== Drosophila melanogaster Uncharacterized protein, isoform A (Dmel\CG44245) [Q9W2J5] ==

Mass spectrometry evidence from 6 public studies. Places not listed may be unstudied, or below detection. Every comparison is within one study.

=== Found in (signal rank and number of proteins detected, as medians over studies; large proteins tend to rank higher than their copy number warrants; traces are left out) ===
* prepupa — no. 220 of 6900 (1 study)
* larva — no. 360 of 5100 (2 studies, 180 to 540)
* flight muscle — no. 270 of 2200 (1 study)
* testis — no. 2200 of 5700 (1 study)
* head — no. 2300 of 3800 (1 study)

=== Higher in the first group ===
* lgl mutant vs wild type, at 6 h — intestines of adult Drosophila melanogaster — 1.7x (n=3)